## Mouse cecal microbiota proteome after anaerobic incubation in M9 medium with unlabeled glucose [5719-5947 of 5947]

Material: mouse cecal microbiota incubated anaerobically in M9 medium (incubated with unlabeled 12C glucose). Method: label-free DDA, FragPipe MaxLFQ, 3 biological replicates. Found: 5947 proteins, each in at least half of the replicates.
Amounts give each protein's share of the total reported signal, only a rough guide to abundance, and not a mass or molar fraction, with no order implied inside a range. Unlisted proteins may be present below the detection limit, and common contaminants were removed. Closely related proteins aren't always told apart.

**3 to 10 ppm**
id	name
MGYG000321836_01594	30S ribosomal protein S4
MGYG000321857_04421	putative protein
MGYG000321863_00334	Glycogen synthase
MGYG000321888_00441	Carbamoyl-phosphate synthase large chain
MGYG000321914_01154	Elongation factor Tu
MGYG000321916_00416	Amylosucrase
MGYG000321945_03226	hypothetical protein
MGYG000321992_02244	L-fucose isomerase
MGYG000321997_01402	60 kDa chaperonin
MGYG000322005_00904	Aldehyde-alcohol dehydrogenase
MGYG000322059_01265	ATP-dependent zinc metalloprotease FtsH 4
MGYG000322075_00475	hypothetical protein
MGYG000322175_02530	Propionyl-CoA carboxylase beta chain
MGYG000322193_02797	50S ribosomal protein L13
MGYG000322262_02564	Threonine--tRNA ligase 1
MGYG000322294_03356	Translation initiation factor IF-2
MGYG000322327_01555	hypothetical protein
MGYG000322357_00214	Carbon monoxide dehydrogenase 1
MGYG000322383_01960	Ribosome-binding ATPase YchF
MGYG000322424_00510	50S ribosomal protein L31 type B
MGYG000322510_00420	Elongation factor Ts, mitochondrial
MGYG000322527_00826	30S ribosomal protein S4
MGYG000322552_02909	Elongation factor G
MGYG000322581_01874	hypothetical protein
MGYG000322585_02890	Elongation factor G
MGYG000322616_02502	50S ribosomal protein L13
MGYG000322651_01529	2,3-bisphosphoglycerate-independent phosphoglycerate mutase
MGYG000322693_01166	30S ribosomal protein S5
MGYG000322715_00192	Phosphoglycerate kinase
MGYG000322760_02264	Glycogen synthase
MGYG000322763_02557	30S ribosomal protein S4
MGYG000322877_01791	50S ribosomal protein L7/L12
MGYG000322948_03539	Elongation factor Ts
MGYG000323012_02685	Cell division protein FtsZ
MGYG000323047_01132	LL-diaminopimelate aminotransferase
MGYG000323058_01303	Energy-dependent translational throttle protein EttA
MGYG000323075_00741	Melibiose/raffinose/stachyose import permease protein MelD
MGYG000323087_00087	Ion-translocating oxidoreductase complex subunit C
MGYG000323096_01082	Glucose-1-phosphate adenylyltransferase
MGYG000323177_01181	Protein LemA
MGYG000323239_00945	N,N'-diacetylchitobiose phosphorylase
MGYG000323278_01231	hypothetical protein
MGYG000323335_03244	Propionyl-CoA carboxylase beta chain
MGYG000323521_00163	Methionine--tRNA ligase
MGYG000323537_00817	Adaptive-response sensory-kinase SasA
MGYG000323872_01470	Tryptophan synthase beta chain
MGYG000323873_01438	Protein translocase subunit SecD
MGYG000323917_02414	hypothetical protein
MGYG000323987_00252	50S ribosomal protein L7/L12
MGYG000324077_00520	3-isopropylmalate dehydratase large subunit
MGYG000324211_02053	Multiple sugar-binding periplasmic receptor ChvE
MGYG000324232_01210	hypothetical protein
MGYG000324350_00516	hypothetical protein
MGYG000324376_00674	Ribosomal protein S12 methylthiotransferase RimO
MGYG000324400_00638	Bifunctional PGK/TIM
MGYG000324429_00976	Elongation factor Ts
MGYG000324484_01477	Biosynthetic arginine decarboxylase
MGYG000324500_01587	Butyryl-CoA:acetate CoA-transferase
MGYG000324524_00032	Pyrophosphate--fructose 6-phosphate 1-phosphotransferase
MGYG000324567_00416	Elongation factor Tu
MGYG000324600_00986	hypothetical protein
MGYG000324606_01436	Elongation factor G
MGYG000324807_00442	hypothetical protein
MGYG000324836_00064	Sortase B
MGYG000324883_00747	Methylmalonyl-CoA mutase
MGYG000324890_01795	hypothetical protein
MGYG000324944_01724	Phosphoenolpyruvate carboxykinase (ATP)
MGYG000325010_01287	Fumarate reductase iron-sulfur subunit
MGYG000325061_02002	hypothetical protein
MGYG000325150_00611	Multidrug resistance protein MdtE
MGYG000325182_01045	3-hydroxyacyl-[acyl-carrier-protein] dehydratase FabZ
MGYG000325194_00123	hypothetical protein
MGYG000325280_01305	Glycogen synthase
MGYG000325368_02037	Elongation factor Tu
MGYG000325370_01824	Vitamin B12 transporter BtuB
MGYG000325382_01111	Crotonobetainyl-CoA reductase
MGYG000325417_00348	50S ribosomal protein L20
MGYG000325434_01285	Caffeyl-CoA reductase-Etf complex subunit CarE
MGYG000325455_00444	Septum site-determining protein MinD
MGYG000325463_00133	Elongation factor Ts, mitochondrial
MGYG000325465_00310	Outer membrane protein 40
MGYG000325502_00039	30S ribosomal protein S11
MGYG000325557_01456	hypothetical protein
MGYG000325569_00321	50S ribosomal protein L2
MGYG000325582_00141	Trigger factor
MGYG000325582_01801	hypothetical protein
MGYG000325646_02158	Periplasmic alpha-galactoside-binding protein
MGYG000325682_01263	O-acetylserine sulfhydrylase
MGYG000325687_00791	Transcription termination/antitermination protein NusA
MGYG000325687_01324	putative N-acetyl-LL-diaminopimelate aminotransferase
MGYG000325692_02715	30S ribosomal protein S7
MGYG000325736_00908	Phosphoribosylformylglycinamidine synthase
MGYG000325740_00586	ATP synthase subunit beta
MGYG000325859_03207	Threonine synthase
MGYG000325884_01043	30S ribosomal protein S5
MGYG000325929_00508	hypothetical protein
MGYG000326100_00543	V-type sodium ATPase catalytic subunit A
MGYG000326343_01016	3-isopropylmalate dehydrogenase
MGYG000326439_01529	Elongation factor Tu
MGYG000326802_02988	Adenylate kinase
MGYG000326979_00321	2-dehydro-3-deoxy-D-gluconate 5-dehydrogenase
MGYG000327224_00758	Adenylosuccinate lyase
MGYG000327243_00587	hypothetical protein
MGYG000327268_00032	hypothetical protein
MGYG000327294_01506	60 kDa chaperonin
MGYG000327316_00854	D-3-phosphoglycerate dehydrogenase
MGYG000327379_01284	Deoxyribose-phosphate aldolase
MGYG000327388_01911	Pyruvate:ferredoxin oxidoreductase
MGYG000327443_01115	hypothetical protein
MGYG000327532_01980	putative oxidoreductase
MGYG000327534_03304	Bifunctional enzyme CysN/CysC
MGYG000327786_02143	UDP-glucose 4-epimerase
MGYG000327827_00035	Apulose-4-phosphate transketolase subunit B
MGYG000327870_01045	DNA-binding protein HU
MGYG000327922_00165	60 kDa chaperonin
MGYG000328029_00559	Sulfate adenylyltransferase subunit 1
MGYG000328095_02203	hypothetical protein
MGYG000328328_02388	UDP-glucose 4-epimerase
MGYG000328429_01877	Alanine--tRNA ligase
MGYG000328857_01232	NAD-specific glutamate dehydrogenase
MGYG000329218_00460	Glycine/sarcosine/betaine reductase complex component C subunit alpha
MGYG000330041_01464	hypothetical protein
MGYG000330131_00146	Aspartyl/glutamyl-tRNA(Asn/Gln) amidotransferase subunit B
MGYG000330246_01013	Carbon monoxide dehydrogenase/acetyl-CoA synthase subunit alpha
MGYG000330274_02027	Protein translocase subunit SecA
MGYG000330291_00042	hypothetical protein
MGYG000330314_02748	L-lactate dehydrogenase
MGYG000330807_00405	ATP synthase subunit beta, sodium ion specific
MGYG000330807_00548	Flagellin
MGYG000330867_00663	hypothetical protein
MGYG000331201_02611	Putative aminotransferase/MSMEI_6121
MGYG000331307_01752	Phosphate acetyltransferase
MGYG000331389_01029	5,10-methylenetetrahydrofolate reductase
MGYG000331831_02393	Pyrophosphate--fructose 6-phosphate 1-phosphotransferase
MGYG000332029_00375	Elongation factor Tu
MGYG000332318_02276	O-acetyl-L-homoserine sulfhydrylase
MGYG000332345_01881	Motility protein B
MGYG000332896_00496	Glyceraldehyde-3-phosphate dehydrogenase
MGYG000333706_01022	30S ribosomal protein S7
MGYG000333757_02232	Caffeyl-CoA reductase-Etf complex subunit CarD
MGYG000334702_01129	Phosphoglucomutase
MGYG000335509_00770	TonB-dependent receptor P3
MGYG000336961_00119	Chemotaxis protein CheA
MGYG000337464_00996	hypothetical protein
MGYG000337701_00865	DNA gyrase subunit A
MGYG000337746_01369	TonB-dependent receptor P26
MGYG000339103_00622	ATP synthase subunit b, sodium ion specific
MGYG000340547_01876	hypothetical protein
MGYG000341770_02753	Anaerobic nitric oxide reductase flavorubredoxin
MGYG000342777_00680	50S ribosomal protein L17
MGYG000343718_01726	Elongation factor G
MGYG000344168_01886	Neutral endopeptidase
MGYG000345604_01210	hypothetical protein
MGYG000346098_03665	Fructose-bisphosphate aldolase
MGYG000346327_01275	Glutamine synthetase
MGYG000346478_03341	hypothetical protein
MGYG000346778_02219	hypothetical protein
MGYG000346965_00768	Pyruvate:ferredoxin oxidoreductase
MGYG000347435_00222	hypothetical protein
MGYG000348380_01851	Acyl-CoA dehydrogenase, short-chain specific
MGYG000348735_00949	hypothetical protein
MGYG000349959_03436	Reverse rubrerythrin-1
MGYG000350222_01690	scyllo-inositol 2-dehydrogenase (NADP(+)) IolU
MGYG000351468_01749	Glyceraldehyde-3-phosphate dehydrogenase A
MGYG000353287_02563	50S ribosomal protein L10
MGYG000353473_02874	Vitamin B12 transporter BtuB
MGYG000354239_00146	DNA-directed RNA polymerase subunit beta'
MGYG000355173_01433	hypothetical protein
MGYG000355972_01162	Melibiose/raffinose/stachyose import permease protein MelD
MGYG000358601_01568	Formate--tetrahydrofolate ligase
MGYG000359356_01275	50S ribosomal protein L7/L12
MGYG000360693_00998	Chaperone protein DnaK
MGYG000361226_01145	TonB-dependent receptor SusC
MGYG000362549_00200	50S ribosomal protein L22
MGYG000362772_00811	30S ribosomal protein S1
MGYG000366066_00496	60 kDa chaperonin
MGYG000367242_02744	Acetyl-CoA acetyltransferase
MGYG000368516_02587	hypothetical protein
MGYG000368930_02794	Dihydroorotate dehydrogenase B (NAD(+)), electron transfer subunit
MGYG000369289_01005	Glutamyl-tRNA(Gln) amidotransferase subunit A
MGYG000370186_00125	Flagellin
MGYG000374547_00801	Glycine reductase complex component B subunit gamma
MGYG000375184_01864	ATP-dependent Clp protease ATP-binding subunit ClpC
MGYG000376143_00001	hypothetical protein
MGYG000376750_00745	30S ribosomal protein S8
MGYG000376842_02570	Phosphoenolpyruvate carboxykinase (ATP)
MGYG000377382_00638	DNA-directed RNA polymerase subunit beta
MGYG000379898_00923	Bifunctional protein GlmU
MGYG000381411_01346	Serine hydroxymethyltransferase
MGYG000381478_01808	UDP-glucose 6-dehydrogenase
MGYG000381803_02856	Ion-translocating oxidoreductase complex subunit B
MGYG000382684_00486	Glucose-6-phosphate isomerase
MGYG000384483_01106	hypothetical protein
MGYG000385163_00811	Ion-translocating oxidoreductase complex subunit E
MGYG000385682_01713	Pyrophosphate--fructose 6-phosphate 1-phosphotransferase
MGYG000386992_00799	Glucose-1-phosphate adenylyltransferase
MGYG000388013_00567	Elongation factor G
MGYG000388868_01832	Acyl-CoA dehydrogenase, short-chain specific
MGYG000391506_00475	putative lipoprotein YiaD
MGYG000392899_00627	60 kDa chaperonin 2
MGYG000393081_01084	60 kDa chaperonin
MGYG000398222_00796	Deoxyribose-phosphate aldolase
MGYG000398422_01440	hypothetical protein
MGYG000400532_01306	hypothetical protein
MGYG000410442_01718	Glycogen phosphorylase
MGYG000410577_00770	hypothetical protein
MGYG000410577_00771	hypothetical protein
MGYG000411586_01116	hypothetical protein
MGYG000416104_01431	Branched-chain-amino-acid aminotransferase
MGYG000423938_02432	50S ribosomal protein L1
MGYG000427432_00966	hypothetical protein
MGYG000428704_00910	50S ribosomal protein L1
MGYG000429822_00767	hypothetical protein
MGYG000430020_02405	Oligosaccharide 4-alpha-D-glucosyltransferase
MGYG000430248_00079	hypothetical protein
MGYG000430341_00198	hypothetical protein
MGYG000431503_01462	Elongation factor Tu
MGYG000432347_02363	Elongation factor G
MGYG000433077_02102	Elongation factor G
MGYG000433199_03702	Pyruvate, phosphate dikinase
MGYG000433557_01286	hypothetical protein
Ugdh	UDP-glucose 6-dehydrogenase

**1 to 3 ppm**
gene or accession	protein name
MGYG000321796_01444	Transcription termination factor Rho
MGYG000322272_00636	D-galactose-binding periplasmic protein
MGYG000324392_00258	Methionine--tRNA ligase
MGYG000325289_00191	Pyruvate:ferredoxin oxidoreductase
MGYG000327118_01149	Pyrophosphate--fructose 6-phosphate 1-phosphotransferase
MGYG000386909_00321	Fructose-bisphosphate aldolase

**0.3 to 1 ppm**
id	protein name
MGYG000325481_00145	Crotonobetainyl-CoA reductase